== DCS1 m7GpppX diphosphatase, Saccharomyces cerevisiae ==

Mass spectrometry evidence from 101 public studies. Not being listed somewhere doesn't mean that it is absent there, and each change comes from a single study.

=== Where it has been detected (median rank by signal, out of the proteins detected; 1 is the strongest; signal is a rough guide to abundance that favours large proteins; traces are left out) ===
  meiotic cells	#310 of 2600 (1 study)
  colonies	#400 of 2500 (1 study)
  cultured cells	#650 of 2900 (90 studies, middle half 450 to 870)

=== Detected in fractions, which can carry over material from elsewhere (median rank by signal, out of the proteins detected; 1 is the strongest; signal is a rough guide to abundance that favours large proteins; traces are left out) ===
  cultured cells, soluble fraction	#600 of 2700 (3 studies, 490 to 740)
  cultured cells, chromatin	#1200 of 4300 (2 studies, 1100 to 1300)

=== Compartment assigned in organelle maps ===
  cytosol	yeast cells

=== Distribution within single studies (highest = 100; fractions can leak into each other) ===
  fractions of cultured cells: whole 100, carbonate-washed membranes 22, crude membranes 14, ER membranes, Rtn1 immunoisolation 9
  fractions of cultured cells: 100 kDa filter retentate 100, 50 kDa filter retentate 94, 30 kDa filter retentate 21
  fractions of cultured cells: cytosol 100, 12,000 g pellet 18, 24,000 g pellet 18, 1,000 g pellet 17, down to 78,000 g pellet 3

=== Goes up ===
  wild-type Saccharomyces cerevisiae cells grown in SCD medium; tunicamycin (4 h) vs untreated: 3.5× (n=4)
  wild-type Saccharomyces cerevisiae cells grown in SCD medium; tunicamycin (4 h) vs untreated, in rpn4 deletion cells: 2.5× (n=4)
  soluble fraction of Saccharomyces cerevisiae cultures; 37 °C for 30 min then recovery at 25 °C vs 25 °C: 1.8× (n=3)
  soluble fraction of Saccharomyces cerevisiae cultures; 42 °C for 30 min then recovery at 25 °C vs 25 °C: 1.5× (n=3)
  soluble fraction of Saccharomyces cerevisiae cultures; 46 °C for 30 min vs 25 °C: 2.4× (n=3)
  Saccharomyces cerevisiae chemostat cultures at dilution rate 0.2 per hour; nitrogen limitation (C/N 30) vs carbon limitation: 1.7× (n=2)
  Saccharomyces cerevisiae chemostat cultures at dilution rate 0.2 per hour; nitrogen limitation (C/N 50) vs carbon limitation: 2.6× (n=2)
  Saccharomyces cerevisiae chemostat cultures at dilution rate 0.2 per hour; nitrogen limitation (C/N 115) vs carbon limitation: 2.7× (n=2)
  BY4741 yeast cells; NatA knockout vs wild type, both grown on glycerol: 1.6× (n=3)
  Saccharomyces cerevisiae cells in culture, treated with bortezomib; heat stress 37 °C for 30 min vs 25 °C, both with bortezomib: 1.6× (n=3)
  Saccharomyces cerevisiae cells grown in synthetic complete glucose medium; ups1Δ vs wild type: 1.9× (n=4)
  Saccharomyces cerevisiae cells; 42 °C for 60 min vs 25 °C, wild type: 7.2× (n=3)
  Saccharomyces cerevisiae cells; 37 °C for 60 min vs 25 °C, wild type: 2.5× (n=2)
  Saccharomyces cerevisiae cells; 42 °C for 60 min vs 25 °C, Hsf1-depleted Msn2/4-deleted cells: 2.2× (n=3)
  Saccharomyces cerevisiae cells; 37 °C for 60 min vs 25 °C, Hsf1-depleted Msn2/4-deleted cells: 6.4× (n=3)
  Saccharomyces cerevisiae anchor-away strain cells; 42 °C for 30 min vs 25 °C, control strain: 2.6× (n=3)
  exponentially growing Saccharomyces cerevisiae W303 cells in YEPD medium at 25 °C; ubc4 deletion vs wild type: 1.3× (n=3)
  Saccharomyces cerevisiae BY4741 cells grown in YPD; 41°C for 4 h vs 25°C, in wild-type: 2.6× (n=3)
  formaldehyde cross-linked total lysate (low-speed clarified) of Saccharomyces cerevisiae cells expressing Myc-tagged Tpk3; heat stress (39 C) vs unstressed: 1.7× (n=3)
  Saccharomyces cerevisiae BY4741 cells; 2 h glycerol at 37°C vs glucose, wild type: 2.2× (n=4)
  clarified lysate of Saccharomyces cerevisiae BY4742 cells from log-phase culture; desiccated and rehydrated soluble fraction vs total lysate: 1.6× (n=3)
  whole-cell homogenate of Saccharomyces cerevisiae (strain SSY122) cells grown in SCD medium; 8 mM DTT (2 h) vs untreated: 2.4× (n=3)
  whole-cell homogenate of Saccharomyces cerevisiae (strain SSY122) cells grown in SCD medium; 2 ug/ml tunicamycin (3 h) vs untreated: 2.6× (n=3)
  Saccharomyces cerevisiae cells; ethanol vs glucose as carbon source, wild type: 3.2× (n=4)
  mitochondria isolated from Saccharomyces cerevisiae YPH499 cells; 37 °C vs 23 °C in wild type: 2.1× (n=4)

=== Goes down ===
  Saccharomyces cerevisiae cells; Hsf1 depletion with Msn2/Msn4 deletion vs wild type, at 42 °C for 60 min: 1.7× (n=3)
  Saccharomyces cerevisiae cells; Hsf1 depletion with Msn2/Msn4 deletion vs wild type, at 37 °C for 60 min: 4.6× (n=2)
  Saccharomyces cerevisiae anchor-away strain cells; Hsf1 depletion with Msn2/Msn4 deletion vs control strain, at 37 °C for 30 min: 2.4× (n=3)
  Saccharomyces cerevisiae anchor-away strain cells; Hsf1 depletion with Msn2/Msn4 deletion vs control strain, at 42 °C for 30 min: 2.8× (n=3)
  sucrose gradient fractions of formaldehyde-crosslinked cytoplasmic extracts from Saccharomyces cerevisiae BY4741 cells; 10 mM 3-AT (15 min) vs untreated, monosome fraction: 2.4× (n=4)
  Saccharomyces cerevisiae cells; 2 h recovery vs YPE growth, wild type: 2× (n=3)

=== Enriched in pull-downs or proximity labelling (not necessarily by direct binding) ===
  anti-ALFA pull-downs from Saccharomyces cerevisiae cells; ALFA-tagged Lcb1 lacking transmembrane helix 1 pull-down vs untagged control pull-down: 2.5× (n=3)

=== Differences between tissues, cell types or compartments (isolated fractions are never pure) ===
  Saccharomyces cerevisiae cells expressing Elo3 bait grown in SCD complete medium; Elo3-isolated ER membranes vs whole cell lysate: 1.7× lower (n=3)
  Saccharomyces cerevisiae cells expressing Rtn1 bait grown in SCD complete medium; Rtn1-isolated ER membranes vs whole cell lysate: 2× lower (n=3)

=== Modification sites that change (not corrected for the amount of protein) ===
  S60 phosphorylation (Q06151): Saccharomyces cerevisiae wild-type cells grown in synthetic dextrose complete medium; nitrogen starvation vs exponential growth, wild type: 1.9× lower (n=6)
  S65 phosphorylation (Q06151): Saccharomyces cerevisiae BY4741 cells; starvation vs exponential growth: 24× higher (n=2)
  T66 phosphorylation (Q06151): Saccharomyces cerevisiae cells grown in synthetic dextrose complete medium; rapamycin for 1 h vs untreated, in npr1 deletion cells: 1.9× higher (n=3)
  T66 phosphorylation (Q06151): Saccharomyces cerevisiae wild-type cells grown in synthetic dextrose complete medium; nitrogen starvation vs exponential growth, wild type: 2× higher (n=6)
  T66 phosphorylation (Q06151): Saccharomyces cerevisiae BY4741 cells; starvation vs exponential growth: 34× higher (n=2)